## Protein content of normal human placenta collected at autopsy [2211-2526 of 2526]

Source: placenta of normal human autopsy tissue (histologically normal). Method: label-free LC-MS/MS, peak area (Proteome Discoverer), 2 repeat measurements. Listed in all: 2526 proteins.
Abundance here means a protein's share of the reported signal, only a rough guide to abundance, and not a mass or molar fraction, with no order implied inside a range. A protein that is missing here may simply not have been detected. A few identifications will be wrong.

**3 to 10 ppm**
Disintegrin and metalloproteinase domain-containing protein 12 (ADAM12); Adipose-secreted signaling protein (ADISSP); Adenylosuccinate synthetase isozyme 2 (ADSS2); Alkyldihydroxyacetonephosphate synthase, peroxisomal (AGPS); Axin interactor, dorsalization-associated protein (AIDA); AH receptor-interacting protein (AIP); Polyunsaturated fatty acid 5-lipoxygenase (ALOX5); N-acetylglucosamine-6-phosphate deacetylase (AMDHD2); AP-1 complex subunit mu-1 (AP1M1); AP-1 complex subunit mu-2 (AP1M2); Adenomatous polyposis coli protein (APC); Rho GTPase-activating protein 17 (ARHGAP17); Rho guanine nucleotide exchange factor 1 (ARHGEF1); Abnormal spindle-like microcephaly-associated protein (ASPM); V-type proton ATPase subunit S1 (ATP6AP1); Attractin (ATRN).
BolA-like protein 2 (BOLA2); Golgi-resident adenosine 3',5'-bisphosphate 3'-phosphatase (BPNT2); Protein C10 (C12orf57); Complement component C6 (C6); Caspase-4 (CASP4); Coiled-coil domain-containing protein 90B, mitochondrial (CCDC90B); Parafibromin (CDC73); Cadherin-11 (CDH11); Cyclin-dependent kinase 2 (CDK2); Complement factor I (CFI); Lipid scramblase CLPTM1L (CLPTM1L); Collagen alpha-2(V) chain (COL5A2); Protein disulfide isomerase CRELD2 (CRELD2); Quinone oxidoreductase-like protein 1 (CRYZL1); Cullin-2 (CUL2); Cullin-5 (CUL5).
NADH-cytochrome b5 reductase 2 (CYB5R2); DDRGK domain-containing protein 1 (DDRGK1); Nucleolar RNA helicase 2 (DDX21); Probable ATP-dependent RNA helicase DDX23 (DDX23); Probable ATP-dependent RNA helicase DDX6 (DDX6); DnaJ homolog subfamily C member 1 (DNAJC1); Dolichol-phosphate mannosyltransferase subunit 1 (DPM1); Pikachurin (EGFLAM); ER membrane protein complex subunit 1 (EMC1); Glutamyl aminopeptidase (ENPEP); Ephrin type-B receptor 4 (EPHB4); Electron transfer flavoprotein regulatory factor 1 (ETFRF1); Exocyst complex component 4 (EXOC4); Exocyst complex component 5 (EXOC5); Coagulation factor XIII B chain (F13B); Oxaloacetate tautomerase FAHD2A, mitochondrial (FAHD2A).
FERM, ARHGEF and pleckstrin domain-containing protein 1 (FARP1); FH1/FH2 domain-containing protein 1 (FHOD1); H/ACA ribonucleoprotein complex subunit 1 (GAR1); Grancalcin (GCA); Gamma-glutamylaminecyclotransferase (GGACT); Golgin subfamily A member 2 (GOLGA2); Gasdermin-E (GSDME); GTP-binding protein 1 (GTPBP1); Beta-glucuronidase (GUSB); 11-beta-hydroxysteroid dehydrogenase 1 (HSD11B1); Isoamyl acetate-hydrolyzing esterase 1 homolog (IAH1); Immunoglobulin-like domain-containing receptor 1 (ILDR1); Jupiter microtubule associated homolog 1 (JPT1); Kinesin light chain 4 (KLC4); Importin subunit alpha-5 (KPNA1); U6 snRNA-associated Sm-like protein LSm4 (LSM4).
U6 snRNA-associated Sm-like protein LSm7 (LSM7); Lysosomal alpha-mannosidase (MAN2B1); MARCKS-related protein (MARCKSL1); Methionine--tRNA ligase, cytoplasmic (MARS1); Mitochondrial antiviral-signaling protein (MAVS); Methylcrotonoyl-CoA carboxylase subunit alpha, mitochondrial (MCCC1); Monoglyceride lipase (MGLL); Corrinoid adenosyltransferase MMAB (MMAB); Molybdenum cofactor biosynthesis protein 1 (MOCS1); Double-strand break repair protein MRE11 (MRE11); Methylthioribose-1-phosphate isomerase (MRI1); Large ribosomal subunit protein mL44 (MRPL44); Poly(A) RNA polymerase, mitochondrial (MTPAP); Exosome RNA helicase MTR4 (MTREX); N-alpha-acetyltransferase 25, NatB auxiliary subunit (NAA25); Serine/threonine-protein kinase Nek11 (NEK11).
Serine/threonine-protein kinase Nek7 (NEK7); Nidogen-2 (NID2); N-terminal Xaa-Pro-Lys N-methyltransferase 1 (NTMT1); Tudor-interacting repair regulator protein (NUDT16L1); Nuclear pore complex protein Nup205 (NUP205); Nuclear pore glycoprotein p62 (NUP62); Optic atrophy 3 protein (OPA3); Oxysterol-binding protein-related protein 10 (OSBPL10); Oxysterol-binding protein-related protein 11 (OSBPL11); Bifunctional 3'-phosphoadenosine 5'-phosphosulfate synthase 2 (PAPSS2); Pyruvate dehydrogenase protein X component, mitochondrial (PDHX); Sister chromatid cohesion protein PDS5 homolog A (PDS5A); Peflin (PEF1); Phosphatidylinositol 5-phosphate 4-kinase type-2 gamma (PIP4K2C); Phosphatidylserine decarboxylase proenzyme, mitochondrial (PISD); Presequence protease, mitochondrial (PITRM1).
Mitochondrial-processing peptidase subunit alpha (PMPCA); Polyribonucleotide nucleotidyltransferase 1, mitochondrial (PNPT1); Phostensin (PPP1R18); Serine/threonine-protein phosphatase 5 (PPP5C); U4/U6 small nuclear ribonucleoprotein Prp31 (PRPF31); Phosphoribosyl pyrophosphate synthase-associated protein 1 (PRPSAP1); Proteasome activator complex subunit 3 (PSME3); Nicotinate-nucleotide pyrophosphorylase [carboxylating] (QPRT); DNA repair protein RAD50 (RAD50); Arginine--tRNA ligase, cytoplasmic (RARS1); RNA-binding protein 12 (RBM12); Rho-associated protein kinase 1 (ROCK1); Regulation of nuclear pre-mRNA domain-containing protein 1A (RPRD1A); RUN and FYVE domain-containing protein 1 (RUFY1); SCY1-like protein 2 (SCYL2); 45 kDa calcium-binding protein (SDF4).
Protein transport protein Sec23B (SEC23B); Protein transport protein Sec24A (SEC24A); Protein transport protein Sec24B (SEC24B); Protein Z-dependent protease inhibitor (SERPINA10); Splicing factor 3B subunit 6 (SF3B6); NAD-dependent protein deacetylase sirtuin-3, mitochondrial (SIRT3); Structural maintenance of chromosomes protein 1A (SMC1A); WD40 repeat-containing protein SMU1 (SMU1); Sepiapterin reductase (SPR); Signal recognition particle subunit SRP54 (SRP54); Serine/arginine-rich splicing factor 10 (SRSF10); STAM-binding protein (STAMBP); Protein SGT1 homolog (SUGT1); TGF-beta-activated kinase 1 and MAP3K7-binding protein 1 (TAB1); Teneurin-3 (TENM3); Mitochondrial import inner membrane translocase subunit TIM44 (TIMM44).
Mitochondrial import inner membrane translocase subunit TIM50 (TIMM50); Tubulointerstitial nephritis antigen-like (TINAGL1); Transmembrane 9 superfamily member 2 (TM9SF2); Transmembrane emp24 domain-containing protein 9 (TMED9); 182 kDa tankyrase-1-binding protein (TNKS1BP1); Tenascin-X (TNXB); Mitochondrial import receptor subunit TOM34 (TOMM34); DNA topoisomerase 2-alpha (TOP2A); DNA topoisomerase 2-beta (TOP2B); TPR and ankyrin repeat-containing protein 1 (TRANK1); Translin-associated protein X (TSNAX); UDP-N-acetylhexosamine pyrophosphorylase (UAP1); Ubiquitin-associated protein 2-like (UBAP2L); Ubiquitin carboxyl-terminal hydrolase isozyme L5 (UCHL5); Protein unc-13 homolog D (UNC13D); Ubiquitin carboxyl-terminal hydrolase 7 (USP7).
Vesicle-associated membrane protein 7 (VAMP7); Vacuolar protein sorting-associated protein VTA1 homolog (VTA1); WASH complex subunit 4 (WASHC4); Y-box-binding protein 1 (YBX1); Zinc finger CCCH domain-containing protein 15 (ZC3H15); Zinc finger protein 185 (ZNF185); Zyxin (ZYX).

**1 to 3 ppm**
Putative POM121-like protein 1-like (A6NNC1); Adhesion G-protein coupled receptor G1 (ADGRG1); Afadin (AFDN); Protein argonaute-3 (AGO3); 1-acyl-sn-glycerol-3-phosphate acyltransferase alpha (AGPAT1); Agrin (AGRN); Annexin A8 (ANXA8); Rho GTPase-activating protein 44 (ARHGAP44); Arginyl-tRNA--protein transferase 1 (ATE1); Ubiquitin-like modifier-activating enzyme ATG7 (ATG7); Atlastin-2 (ATL2); Copper transport protein ATOX1 (ATOX1); Transcription factor BTF3 homolog 4 (BTF3L4).
Protein BUD31 homolog (BUD31); Complement C1r subcomponent-like protein (C1RL); Complement C1s subcomponent (C1S); Calcium homeostasis modulator protein 1 (CALHM1); Caspase-6 (CASP6); Cell division cycle and apoptosis regulator protein 1 (CCAR1); CD109 antigen (CD109); Cingulin-like protein 1 (CGNL1); MICOS complex subunit MIC19 (CHCHD3); CCR4-NOT transcription complex subunit 1 (CNOT1); Conserved oligomeric Golgi complex subunit 2 (COG2); Carboxypeptidase B2 (CPB2); Protein disulfide isomerase CRELD1 (CRELD1).
Cullin-4A (CUL4A); Spliceosome-associated protein CWC27 homolog (CWC27); Dystroglycan 1 (DAG1); Deoxycytidylate deaminase (DCTD); Dehydrogenase/reductase SDR family member 7 (DHRS7); Protein diaphanous homolog 1 (DIAPH1); Exosome complex exonuclease RRP44 (DIS3); ATP synthase subunit s, mitochondrial (DMAC2L); DnaJ homolog subfamily C member 11 (DNAJC11); DnaJ homolog subfamily C member 9 (DNAJC9); E3 ubiquitin-protein ligase DTX3L (DTX3L); Dynein light chain Tctex-type 1 (DYNLT1); Proteasome adapter and scaffold protein ECM29 (ECPAS).
Enhancer of mRNA-decapping protein 4 (EDC4); Echinoderm microtubule-associated protein-like 3 (EML3); Bis(5'-adenosyl)-triphosphatase ENPP4 (ENPP4); Ectonucleotide pyrophosphatase/phosphodiesterase family member 7 (ENPP7); Epsin-1 (EPN1); Epidermal growth factor receptor substrate 15 (EPS15); Coagulation factor V (F5); Protein FAM114A2 (FAM114A2); Constitutive coactivator of PPAR-gamma-like protein 1 (FAM120A); Protein FAM234A (FAM234A); Protein FAM98A (FAM98A); Fibulin-5 (FBLN5); F-box only protein 22 (FBXO22).
F-box only protein 7 (FBXO7); L-fucose kinase (FCSK); Fragile X messenger ribonucleoprotein 1 (FMR1); Protein farnesyltransferase subunit beta (FNTB); Alpha-ketoglutarate-dependent dioxygenase FTO (FTO); Far upstream element-binding protein 3 (FUBP3); UDP-glucose 4-epimerase (GALE); GTPase IMAP family member 8 (GIMAP8); Gap junction delta-4 protein (GJD4); Golgi reassembly-stacking protein 2 (GORASP2); Glutathione S-transferase theta-1 (GSTT1); Maleylacetoacetate isomerase (GSTZ1); 5'-deoxynucleotidase HDDC2 (HDDC2).
E3 ubiquitin-protein ligase HECTD3 (HECTD3); Non-histone chromosomal protein HMG-14 (HMGN1); Inverted formin-2 (INF2); Integrator complex subunit 3 (INTS3); Importin-9 (IPO9); Interleukin-1 receptor-associated kinase 4 (IRAK4); Integrin alpha-M (ITGAM); Inter-alpha-trypsin inhibitor heavy chain H5 (ITIH5); Junctional adhesion molecule B (JAM2); KN motif and ankyrin repeat domain-containing protein 2 (KANK2); Kinesin-like protein KIF2A (KIF2A); Kinesin light chain 1 (KLC1); Leucine zipper putative tumor suppressor 2 (LZTS2).
Alpha-mannosidase 2 (MAN2A1); Mitogen-activated protein kinase kinase kinase kinase 4 (MAP4K4); Methyl-CpG-binding domain protein 1 (MBD1); Matrix Gla protein (MGP); Calcium uptake protein 3, mitochondrial (MICU3); Misshapen-like kinase 1 (MINK1); MOB-like protein phocein (MOB4); Large ribosomal subunit protein bL21m (MRPL21); Small ribosomal subunit protein uS14m (MRPS14); Small ribosomal subunit protein mS23 (MRPS23); DNA mismatch repair protein Msh6 (MSH6); Mitochondrial fission regulator 1-like (MTFR1L); Phosphatidylinositol-3,5-bisphosphate 3-phosphatase MTMR6 (MTMR6).
Glutamine-dependent NAD(+) synthetase (NADSYN1); Nuclear cap-binding protein subunit 1 (NCBP1); E3 ubiquitin-protein ligase NEDD4 (NEDD4); Nucleolar protein 9 (NOP9); N-acetylneuraminate lyase (NPL); Nuclear migration protein nudC (NUDC); NudC domain-containing protein 2 (NUDCD2); Bis(5'-nucleosyl)-tetraphosphatase [asymmetrical] (NUDT2); Nucleoporin NUP188 (NUP188); Prolyl 4-hydroxylase subunit alpha-2 (P4HA2); PEST proteolytic signal-containing nuclear protein (PCNP); cGMP-inhibited 3',5'-cyclic phosphodiesterase 3A (PDE3A); Prefoldin subunit 1 (PFDN1).
Phosphatidylinositol 4-kinase alpha (PI4KA); GPI-anchor transamidase (PIGK); Protein O-glucosyltransferase 1 (POGLUT1); DNA-directed RNA polymerase II subunit RPB9 (POLR2I); Peptidyl-prolyl cis-trans isomerase H (PPIH); Serine/threonine-protein phosphatase 4 regulatory subunit 1 (PPP4R1); Protein kinase C zeta type (PRKCZ); cGMP-dependent protein kinase 2 (PRKG2); Serine/threonine-protein kinase PRP4 homolog (PRP4K); Tyrosine-protein phosphatase non-receptor type 21 (PTPN21); Receptor-type tyrosine-protein phosphatase mu (PTPRM); Retinoblastoma-binding protein 5 (RBBP5); E3 ubiquitin-protein ligase RBX1 (RBX1).
RAB11-binding protein RELCH (RELCH); Chaperone Ric-8A (RIC8A); Ribosomal protein S6 kinase alpha-4 (RPS6KA4); Ribosomal protein S6 kinase alpha-5 (RPS6KA5); Ras-related GTP-binding protein C (RRAGC); U4/U6.U5 tri-snRNP-associated protein 1 (SART1); Spliceosome associated factor 3, U4/U6 recycling protein (SART3); Large neutral amino acids transporter small subunit 1 (SLC7A5); Signal transducer and activator of transcription 5A (STAT5A); Signal transducer and activator of transcription 6 (STAT6); Nesprin-2 (SYNE2); TBC1 domain family member 13 (TBC1D13); TRAF2 and NCK-interacting protein kinase (TNIK).
Transformer-2 protein homolog alpha (TRA2A); Trafficking protein particle complex subunit 4 (TRAPPC4); TRIO and F-actin-binding protein (TRIOBP); Cdc42-interacting protein 4 (TRIP10); E3 ubiquitin-protein ligase TRIP12 (TRIP12); tRNA methyltransferase 10 homolog C (TRMT10C); Tubulin gamma-1 chain (TUBG1); Ubiquitin-associated domain-containing protein 1 (UBAC1); Ubiquitin-like domain-containing CTD phosphatase 1 (UBLCP1); Protein unc-45 homolog A (UNC45A); Vacuolar protein sorting-associated protein 51 homolog (VPS51); Tryptophan--tRNA ligase, mitochondrial (WARS2); WASH complex subunit 3 (WASHC3).
Exportin-7 (XPO7); Tyrosine--tRNA ligase, mitochondrial (YARS2); Zinc finger protein 638 (ZNF638).

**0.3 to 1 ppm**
Chondroitin sulfate synthase 2 (CHPF); Probable cytosolic iron-sulfur protein assembly protein CIAO1 (CIAO1); Pre-mRNA-splicing factor ATP-dependent RNA helicase PRP16 (DHX38); Developmentally-regulated GTP-binding protein 2 (DRG2); Elongation factor-like GTPase 1 (EFL1); Engulfment and cell motility protein 1 (ELMO1); Engulfment and cell motility protein 2 (ELMO2); Formin-like protein 1 (FMNL1); Vesicle transport protein GOT1B (GOLT1B); Major facilitator superfamily domain-containing protein 10 (MFSD10); Alpha-1,3-mannosyl-glycoprotein 2-beta-N-acetylglucosaminyltransferase (MGAT1); Serine/threonine-protein kinase mTOR (MTOR); 5'-nucleotidase domain-containing protein 2 (NT5DC2); Paladin (PALD1); Polymerase delta-interacting protein 2 (POLDIP2); Slit homolog 2 protein (SLIT2); Transportin-3 (TNPO3); Telomerase RNA component interacting RNase (TRIR); Uridine 5'-monophosphate synthase (UMPS).